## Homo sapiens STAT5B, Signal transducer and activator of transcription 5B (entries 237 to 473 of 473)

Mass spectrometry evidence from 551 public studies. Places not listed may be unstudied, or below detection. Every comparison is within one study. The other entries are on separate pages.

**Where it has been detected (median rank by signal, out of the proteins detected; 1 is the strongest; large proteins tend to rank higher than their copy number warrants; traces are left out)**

- SUM159PT cells	no. 3200 of 5800 (2 studies, 2900 to 3500)
- NB4 cells	no. 3000 of 4900 (2 studies, 2600 to 3300)
- Hep3B2.1-7 cells	no. 3400 of 6600 (1 study)
- cardiac endothelial cells	no. 3900 of 8400 (1 study)
- Flp-In T-REx 293 cells	no. 3900 of 8300 (1 study)
- pancreatic cancer cells	no. 3600 of 7000 (2 studies, 3000 to 4100)
- brain endothelial cells	no. 3900 of 8500 (1 study)
- HUVEC	no. 3700 of 7500 (4 studies, 3200 to 3900)
- KM12SM cells	no. 3500 of 6700 (1 study)
- MRC-5 cells	no. 3300 of 5900 (1 study)
- medulloblastoma	no. 3800 of 7700 (2 studies, 3400 to 4100)
- MRC-5 cells (Homo sapiens with Simian adenovirus Y25 with Severe acute respiratory syndrome coronavirus 2)	no. 3300 of 5900 (1 study)
- HPNE cells	no. 3000 of 4900 (1 study)
- SET-2 cells	no. 3300 of 5900 (1 study)
- left ventricle	no. 3500 of 6700 (2 studies, 2800 to 4300)
- kidney endothelial cells	no. 4000 of 8500 (1 study)
- aortic endothelial cells	no. 4000 of 8600 (1 study)
- dental pulp stem cells	no. 2900 of 4400 (1 study)
- induced pluripotent stem cells	no. 3900 of 7800 (12 studies, middle half 2500 to 4300)
- bone marrow mesenchymal stromal cells	no. 3300 of 5800 (1 study)
- liver endothelial cells	no. 4000 of 8400 (1 study)
- anterior lens capsule	no. 3200 of 5500 (1 study)
- iPSC-derived cardiomyocyte differentiation culture	no. 2900 of 4400 (1 study)
- rectal cancer	no. 2800 of 4000 (1 study)
- MCF10A cells	no. 3800 of 7400 (3 studies, 3700 to 6100)
- endothelial colony forming cells	no. 4000 of 8300 (1 study)
- BT-20 cells	no. 4000 of 8100 (1 study)
- MCF-7 cells	no. 3900 of 7600 (8 studies, middle half 2800 to 4300)
- THP-1 cells	no. 3500 of 6100 (6 studies, 2400 to 4300)
- transplanted colon organoids	no. 3600 of 6700 (1 study)
- HFF-1 cells	no. 3800 of 7200 (2 studies, 3700 to 3800)
- NALM-6 cells	no. 4000 of 8100 (1 study)
- iPSC-derived dopaminergic neurons	no. 4200 of 8800 (1 study)
- cholangiocytes	no. 3900 of 7500 (1 study)
- HEL92.1.7 cells	no. 3400 of 5800 (1 study)
- NCI-H2030 cells	no. 3500 of 6200 (1 study)
- glioma stem cells	no. 4100 of 8500 (2 studies, 2700 to 5500)
- primary hepatocytes	no. 3300 of 5400 (2 studies, 3100 to 3500)
- 293T cells	no. 3900 of 7600 (1 study)
- cerebral organoids	no. 3800 of 7200 (2 studies, 3600 to 4000)
- MOLM-13 cells	no. 3900 of 7600 (2 studies, 3600 to 4200)
- HCT-15 cells	no. 3300 of 5400 (1 study)
- glioblastoma	no. 4100 of 8300 (2 studies, 4000 to 4200)
- HEK293T cells	no. 3900 of 7300 (16 studies, middle half 3600 to 4400)
- CA1 region of hippocampus	no. 3300 of 5300 (1 study)
- hippocampus	no. 3200 of 5000 (2 studies, 3200 to 3300)
- 293T cells (Homo sapiens with Severe acute respiratory syndrome coronavirus 2)	no. 3900 of 7600 (1 study)
- KG-1 cells	no. 3500 of 6000 (1 study)
- iPSC-derived cardiomyocytes	no. 3600 of 6400 (4 studies, 3500 to 4200)
- medulloblastoma tumor	no. 4200 of 8300 (1 study)
- SH-SY5Y cells	no. 4100 of 8000 (8 studies, middle half 3700 to 4400)
- cancer cell lines	no. 3700 of 6600 (1 study)
- HT-1080 cells	no. 4300 of 8900 (1 study)
- osteoblasts	no. 3900 of 7100 (1 study)
- SW1463 cells	no. 4300 of 8600 (1 study)
- A549 cells (Homo sapiens with Influenza A virus)	no. 4300 of 8800 (2 studies, 4100 to 4500)
- iPSC-derived neurons	no. 4200 of 8100 (3 studies, 4000 to 4600)
- coronary artery endothelial cells	no. 3200 of 4800 (1 study)
- HEK293 cells	no. 4000 of 7400 (22 studies, middle half 3600 to 4600)
- iPSC-derived macrophages	no. 3900 of 7200 (2 studies, 2200 to 5600)
- A549 cells	no. 3900 of 7300 (16 studies, middle half 2900 to 4400)
- Calu-3 cells (Homo sapiens with Severe acute respiratory syndrome coronavirus 2)	no. 4000 of 7400 (3 studies, 3100 to 4600)
- pelvis bone marrow	no. 3400 of 5500 (1 study)
- interventricular septum	no. 3400 of 5400 (1 study)
- iPSC-derived endothelial cells	no. 3800 of 6700 (1 study)
- colon organoids	no. 4000 of 7500 (1 study)
- 22Rv1 cells	no. 3500 of 5600 (4 studies, 730 to 4600)
- COR-L24 cells	no. 4300 of 8500 (1 study)
- AsPC-1 cells	no. 3800 of 6700 (1 study)
- lung	no. 3600 of 5800 (5 studies, 1200 to 5700)
- Capan-2 cells	no. 3300 of 4900 (1 study)
- blood outgrowth endothelial cells	no. 4300 of 8300 (1 study)
- AMO-1 cells	no. 3400 of 5300 (1 study)
- MM.1S cells	no. 3900 of 6800 (5 studies, 1800 to 4200)
- high-grade glioma	no. 3200 of 4600 (1 study)
- PL-21 cells	no. 3600 of 5700 (1 study)
- TT cells	no. 4300 of 8100 (1 study)
- tumor pericytes	no. 3500 of 5600 (1 study)
- A2780 cells	no. 4100 of 7600 (2 studies, 3100 to 5200)
- Ewing sarcoma xenograft tumors (Homo sapiens with Mus musculus)	no. 3600 of 5600 (1 study)
- prostate cancer cells	no. 4700 of 9600 (1 study)
- osteosarcoma cells	no. 4000 of 7100 (1 study)
- HAP1 cells	no. 4100 of 7200 (5 studies, 2500 to 4800)
- intestinal organoid monolayers (Homo sapiens with microbial community)	no. 3800 of 6300 (1 study)
- HaCaT cells (Homo sapiens with Human alphaherpesvirus 1)	no. 3700 of 5800 (1 study)
- organotypic epidermis	no. 4000 of 6700 (1 study)
- JHOC-5 cells	no. 3500 of 5100 (1 study)
- QBI-293 cells	no. 4100 of 7000 (1 study)
- DU145 cells	no. 3800 of 6000 (1 study)
- LNCaP cells	no. 4000 of 6600 (3 studies, 3300 to 4200)
- low-grade serous ovarian carcinoma cell lines	no. 3600 of 5500 (1 study)
- KYSE-270 cells	no. 4500 of 8300 (1 study)
- SIG-M5 cells	no. 3800 of 5800 (1 study)
- placenta barrier model	no. 4200 of 7000 (1 study)
- OCI-AML5 cells	no. 3800 of 5900 (1 study)
- NCI-H292 cells	no. 3800 of 6000 (1 study)
- OPM-2 cells	no. 4500 of 8100 (1 study)
- OV81.2 cells	no. 4200 of 7200 (1 study)
- left atrium	no. 3600 of 5300 (1 study)
- HepG2 cells	no. 4400 of 7700 (11 studies, middle half 3600 to 4900)
- U2OS cells	no. 4500 of 8000 (5 studies, 2200 to 6300)
- AC16 cells	no. 4100 of 6500 (2 studies, 3700 to 4400)
- RS4;11 cells	no. 3900 of 5800 (1 study)
- MelJuSo cells	no. 4200 of 6700 (1 study)
- Huh7 cells (Homo sapiens with Severe acute respiratory syndrome coronavirus 2)	no. 4500 of 7600 (1 study)
- ARPE-19 cells	no. 4700 of 8300 (1 study)
- NCI-H1975 cells	no. 4600 of 7900 (1 study)
- HEK293 Flp-In cells	no. 4800 of 8400 (1 study)
- Ishikawa cells	no. 4300 of 6800 (1 study)
- EOL-1 cells	no. 4000 of 5900 (1 study)
- SKM-1 cells	no. 4100 of 6000 (1 study)
- SW620 cells	no. 4300 of 6800 (3 studies, 4200 to 5100)
- VCaP cells	no. 4400 of 7100 (1 study)
- double-positive cells	no. 4000 of 5800 (1 study)
- DLD-1 cells	no. 5000 of 8900 (3 studies, 4000 to 5200)
- Huh7 cells	no. 4400 of 6900 (3 studies, 3500 to 4700)
- dermal fibroblasts	no. 4100 of 5900 (3 studies, 4000 to 4800)
- iPSC-derived retinal pigment epithelium	no. 4700 of 7600 (1 study)
- U937 cells	no. 4400 of 6800 (2 studies, 4200 to 4700)
- jejunal mucosa	no. 4300 of 6400 (1 study)
- LPS141 cells	no. 4400 of 6600 (1 study)
- colon goblet cells	no. 4500 of 6800 (1 study)
- T-REx-293 cells	no. 4600 of 7100 (2 studies, 3100 to 6000)
- Calu-3 cells	no. 4700 of 7400 (2 studies, 4500 to 4900)
- Huh7 cells (Homo sapiens with MERS coronavirus)	no. 4500 of 6900 (1 study)
- bone marrow mesenchymal stem cells	no. 4600 of 7100 (1 study)
- BE(2)-C cells	no. 4800 of 7400 (1 study)
- liver sinusoidal endothelial cells	no. 4600 of 6800 (1 study)
- PEO1 cells	no. 4400 of 6300 (1 study)
- HaCaT cells	no. 4900 of 7700 (2 studies, 3700 to 6100)
- TEX cells	no. 4600 of 6800 (1 study)
- giant cell tumor of bone cells	no. 4700 of 7000 (1 study)
- prostate cancer organoids	no. 4700 of 7100 (1 study)
- H1299 cells	no. 5000 of 7500 (2 studies, 4900 to 5200)
- A431 cells	no. 5200 of 7900 (1 study)
- hESC-derived organoids	no. 4900 of 7200 (1 study)
- fibroblasts	no. 5200 of 7600 (1 study)
- mesenchymal stem cells	no. 5200 of 7500 (1 study)
- Flp-In 293 cells	no. 5300 of 7700 (1 study)
- HCT116 cells	no. 5800 of 9000 (1 study)
- mammary xenograft tumor (Homo sapiens with Mus musculus)	no. 5600 of 8100 (1 study)
- MDA-MB-468 cells	no. 6600 of 11000 (1 study)
- LS180 cells	no. 6600 of 11000 (1 study)
- 1321N1 cells	no. 7200 of 11000 (1 study)
- SK-MEL-28 cells	no. 7400 of 11000 (1 study)

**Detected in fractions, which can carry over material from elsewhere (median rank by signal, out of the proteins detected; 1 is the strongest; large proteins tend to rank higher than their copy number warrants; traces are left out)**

- KE-37 cells, centrosomes	no. 390 of 3000 (1 study)
- neutrophils, cytosol	no. 450 of 1500 (1 study)
- brain white matter, myelin	no. 890 of 4600 (1 study)
- cerebral cortex, microvessels	no. 1700 of 6100 (1 study)

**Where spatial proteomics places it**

- cytosol	U2OS cells, SGBS adipocytes, iNeurons, A549 cells

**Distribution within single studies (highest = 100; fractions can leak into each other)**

- haematopoietic and lymphoid cancer cell lines 100, pleura cancer cell lines 79, biliary tract cancer cell lines 72, skin cancer cell lines 59, down to bone cancer cell lines 31
- SK-BR-3 cells 100, HCC1187 cells 81, HCC1954 cells 67, LCC2 cells 62, down to HCC70 cells 37
- HCC1599 cells 100, HCC2157 cells 99, MDA-MB-231 cells 71, MDA-MB-468 cells 67, down to MDA-MB-453 cells 30
- UT-7 cells 100, ME-1 cells 83, Kasumi-1 cells 58, KG-1a cells 57, down to MM6 cells 16
- SK-MEL-1 cells 100, G-361 cells 94, A375 cells 78, SH-4 cells 69, down to RPMI-7951 cells 41
- MOLT-3 cells 100, BE-13 cells 88, PEER cells 72, P12-ICHIKAWA cells 72, down to TANOUE cells 13
- COR-L24 cells 100, TT cells 99, KYSE-270 cells 90, SU.86.86 cells 38
- HEK293T cells 100, RPE1 cells 66, U2OS cells 61, HCT116 cells 6
- K562 cells 100, NCI-H1975 cells 25, NCI-H2030 cells 21, A431 cells 18, down to LPS141 cells 7
- PANC-1 cells 100, SW1990 cells 34, HPAC cells 29, MIA PaCa-2 cells 28, down to AsPC-1 cells 17
- fractions of neural stem cells: cytosol 100, whole 75, nucleus 26
- MOLM-16 cells 100, K562 cells 96, NOMO-1 cells 43

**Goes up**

- TGS1 knockdown vs control shRNA [human acute myeloid leukaemia cells]: 1.5x (n=3)
- SARS-CoV-2 infection (24 h) vs mock [human Calu-3 cells]: 1.6x (n=3)
- 48 h after BCR stimulation vs before stimulation [primary chronic lymphocytic leukemia B cells from peripheral blood of patients, cultured ex vivo]: 3.6x (n=6)
- 96 h after BCR stimulation vs before stimulation [primary chronic lymphocytic leukemia B cells from peripheral blood of patients, cultured ex vivo]: 2.2x (n=6)
- rosiglitazone vs solvent control [adipocytes differentiated in culture from stromal vascular fraction cells of human subcutaneous adipose tissue]: 2.6x (n=7)
- day 34 vs day 22 of differentiation [kidney organoids differentiated from human induced pluripotent stem cells]: 2.2x (n=3)
- transformed M1B26 cells vs MCF10A cells [FACS-sorted green-labelled human M1B26 cells (transformed MCF10A derivative) vs FACS-sorted red-labelled human MCF10A breast epithelial cells]: 1.5x (n=5)
- radioresistant vs parental (radiosensitive) [human MDA-MB-231 triple-negative breast cancer cells]: 3.4x (n=3)
- day 10 vs day 1 of differentiation, without IGF1 [primary human myotubes differentiated in culture from skeletal muscle myoblasts in serum-free medium]: 2.1x (n=4)
- day 10 vs day 1 of differentiation, with IGF1 [primary human myotubes differentiated in culture from skeletal muscle myoblasts in serum-free medium]: 2.2x (n=4)
- miR-143 mimic vs scrambled control miRNA [primary human retinal endothelial cells]: 1.7x (n=4)
- 2 days after wounding vs 1 day after wounding [full-thickness skin biopsies from leg wounds of healthy older adults]: 1.4x (n=14)
- periprosthetic joint infection vs non-infectious arthroplasty failure [sonicate fluid from arthroplasty components removed at revision surgery from people]: 6x (n=24)

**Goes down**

- adrenocortical tumour vs normal adrenal tissue [adrenal gland tissue from children]: 1.6x (n=32)
- triple-negative breast tumor vs matched adjacent non-tumor tissue [surgically resected breast tissue from patients with triple-negative breast cancer]: 2.2x (n=9)
- cortical organoids (IDMA medium) vs undifferentiated iPSCs [10-week cortical organoids differentiated from human induced pluripotent stem cells vs human induced pluripotent stem cells (UCLiOO017-A-1 line)]: 3.9x (n=3)
- cortical organoids (BrainPhys medium) vs undifferentiated iPSCs [10-week cortical organoids differentiated from human induced pluripotent stem cells vs human induced pluripotent stem cells (UCLiOO017-A-1 line)]: 15x (n=3)
- FBL knockdown vs scrambled control, 96 h [cultured human cells]: 1.3x (n=3)
- 5 µM FRB44 vs untreated [patient-derived GNS166 glioma stem cells cultured as adherent neural stem cell cultures]: 1.5x (n=4)
- 5 µM FRB56 vs untreated [patient-derived GNS166 glioma stem cells cultured as adherent neural stem cell cultures]: 1.6x (n=4)
- HCMV infection (72 h) vs mock, in wild-type cells [human HFF-1 foreskin fibroblasts]: 1.6x (n=4)
- day 2 vs day 0 of neuronal differentiation [H9 human embryonic stem cells differentiating into induced neurons by NGN2 induction]: 1.4x (n=2)
- day 4 vs day 0 of neuronal differentiation [H9 human embryonic stem cells differentiating into induced neurons by NGN2 induction]: 1.5x (n=2)
- day 6 vs day 0 of neuronal differentiation [H9 human embryonic stem cells differentiating into induced neurons by NGN2 induction]: 1.4x (n=2)
- day 8 vs day 0 of neuronal differentiation [H9 human embryonic stem cells differentiating into induced neurons by NGN2 induction]: 1.3x (n=2); this study has 2 more such comparisons
- day 7 of neuronal induction vs undifferentiated iPSCs [human iPSC-derived cells carrying doxycycline-inducible NGN2, cultured feeder-free]: 3.7x (n=3)
- day 14 of neuronal induction vs undifferentiated iPSCs [human iPSC-derived cells carrying doxycycline-inducible NGN2, cultured feeder-free]: 1.7x (n=3)
- day 17 of differentiation vs day 0 [human induced pluripotent stem cells differentiated into keratinocytes in culture]: 2.6x (n=5)
- day 7 of neuronal differentiation vs undifferentiated iPSCs [human KOLF2.1J iPSCs differentiated into neurons in culture]: 3.3x (n=5)
- day 10 of neuronal differentiation vs undifferentiated iPSCs [human KOLF2.1J iPSCs differentiated into neurons in culture]: 2.7x (n=5)
- day 21 of neuronal differentiation vs undifferentiated iPSCs [human KOLF2.1J iPSCs differentiated into neurons in culture]: 1.5x (n=5)
- day 28 of neuronal differentiation vs undifferentiated iPSCs [human KOLF2.1J iPSCs differentiated into neurons in culture]: 2.2x (n=5)
- day 4 of differentiation vs day 0 iPSCs [human Ff-I01 iPSCs differentiated into hepatocyte-like cells in 2D culture]: 1.4x (n=2)
- day 7 of differentiation vs day 0 iPSCs [human Ff-I01 iPSCs differentiated into hepatocyte-like cells in 2D culture]: 1.8x (n=3)
- day 9 of differentiation vs day 0 iPSCs [human Ff-I01 iPSCs differentiated into hepatocyte-like cells in 2D culture]: 2x (n=3)
- day 11 of differentiation vs day 0 iPSCs [human Ff-I01 iPSCs differentiated into hepatocyte-like cells in 2D culture]: 2.6x (n=3); this study has 3 more such comparisons
- chronic BRAF-inhibitor resistant vs parental, both DMSO-treated [human K029A melanoma cells]: 1.7x (n=3)
- imatinib-resistant ImR vs parental K562, both drug-free [human K562 chronic myeloid leukemia cells and their imatinib-resistant derivative ImR]: 1.7x (n=4)
- co-culture with neural progenitor cells vs spheroids alone [human MCF-7 breast cancer cells FACS-sorted from 3D spheroids]: 1.3x (n=4)
- day 59 duct-like organoids vs day 13 pancreatic progenitors [pancreatic cells differentiated in vitro from human embryonic stem cell line HUES8]: 1.7x (n=3)
- signet ring carcinoma cells vs non-cancerous epithelial cells [laser-microdissected cells from formalin-fixed prostate tissue of a patient with signet ring cell carcinoma]: 1.8x (n=3)
- day 8 vs day 0 of neuronal induction, 2D culture [human ReNcell neural stem cells differentiated into neurons]: 1.5x (n=2)
- day 18 vs day 0 of neuronal induction, 2D culture [human ReNcell neural stem cells differentiated into neurons]: 1.3x (n=2)
- 10 µM TBBPA vs DMSO (8 days) [in vitro differentiated human SGBS adipocytes]: 1.9x (n=4)
- differentiated vs undifferentiated, wild type [human SH-SY5Y neuroblastoma cells]: 1.6x (n=3)
- FT671 vs DMSO, undifferentiated [human SH-SY5Y neuroblastoma cells]: 1.8x (n=3)
- retinoic acid in 10% FBS for 6 days vs undifferentiated [human SH-SY5Y neuroblastoma cells]: 1.9x (n=3)
- retinoic acid then retinoic acid plus TPA in 10% FBS for 6 days vs undifferentiated [human SH-SY5Y neuroblastoma cells]: 1.9x (n=3)
- elexacaftor/tezacaftor/ivacaftor therapy (3 months) vs before therapy, in cystic fibrosis [sputum of adults and adolescents]: 1.8x (n=33)
- primary ciliary dyskinesia vs cystic fibrosis before therapy [sputum of adults and adolescents]: 2x (n=29)
- ELX/TEZ/IVA treatment vs baseline before treatment [sputum of people with cystic fibrosis]: 1.8x (n=23)
- day 90 vs day 60 [intact dorsal forebrain-enriched telencephalic organoids grown from human H9 embryonic stem cells]: 1.3x (n=3)

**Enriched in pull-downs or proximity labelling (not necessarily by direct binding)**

- FLAG-USP19 pull-down vs FLAG-MXRA8 pull-down [anti-FLAG pull-downs from human HEK293T cells]: 2.7x (n=4)

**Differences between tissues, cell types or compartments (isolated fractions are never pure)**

- primary adipocytes vs stromal vascular fraction [Homo sapiens]: 1.9x higher (n=7)
- nucleus vs cytosol, resting cells [Homo sapiens CD4+ T cells]: 5.8x lower (n=3)
- membrane/organelle fraction vs cytosol, resting cells [Homo sapiens CD4+ T cells]: 3.9x lower (n=3)
- immortalized HCMEC/D3 cells vs primary HBMVEC [Homo sapiens]: 2x lower (n=3)
- low-density vs normal-density neutrophils, both from G-CSF-treated donors [Homo sapiens]: 1.8x lower (n=6)
- low-density vs normal-density neutrophils, both after surgery [Homo sapiens]: 4.3x lower (n=4)
- nucleus vs whole cell input [human neural stem cells]: 2.8x lower (n=4)
- nucleus vs cytosol [human neural stem cells]: 3.9x lower (n=4)
- skull vs vertebra [Homo sapiens]: 1.6x lower (n=15)
- fibroblast-like synoviocytes vs mesenchymal stromal cells [Homo sapiens]: 2.4x higher (n=5)

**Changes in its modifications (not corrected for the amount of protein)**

- S127 phosphorylation (P51692): 10% serum (10 min) vs untreated [human MIA PaCa-2 cells]: 11x higher (n=4)
- S193 phosphorylation (P51692): SCF (30 min) vs untreated [human skin-derived mast cells cultured from skin]: 3.4x higher (n=3)
- S193 phosphorylation (P51692): SCF (30 min) vs untreated [human skin-derived mast cells cultured from foreskin tissue]: 3.4x higher (n=3)
- S193 phosphorylation (P51692): 10 µM ALGERNON (72 h) vs untreated [human U251 glioblastoma cells]: 2x higher (n=4)
- Y699 phosphorylation (P51692): 30 min anti-IgM stimulation vs unstimulated, both with DMSO solvent [human BL-2 Burkitt lymphoma cells]: 3.2x higher (n=2)
- Y699 tyrosine phosphorylation (P51692): CSK inhibitor (120 min) vs DMSO [human DOHH2 B-cell lymphoma cells]: 1.7x lower (n=3)
- Y699 phosphotyrosine (pY-IP enriched phosphorylation) (P51692): 100 nM midostaurin vs vehicle [human MV4-11 leukemia cells]: 11x lower (n=2)
- Y699 phosphotyrosine (pY-IP enriched phosphorylation) (P51692): 10000 nM midostaurin vs vehicle [human MV4-11 leukemia cells]: 8.4x lower (n=2)
- Y699 phosphorylation (P51692): SCF (8 min) vs untreated [human skin-derived mast cells cultured from skin]: 9.2x higher (n=3)
- Y699 phosphorylation (P51692): SCF (30 min) vs untreated [human skin-derived mast cells cultured from skin]: 5x higher (n=3)
- Y699 phosphorylation (P51692): SCF (8 min) vs untreated [human skin-derived mast cells cultured from foreskin tissue]: 9.2x higher (n=3)
- Y699 phosphorylation (P51692): SCF (30 min) vs untreated [human skin-derived mast cells cultured from foreskin tissue]: 5x higher (n=3)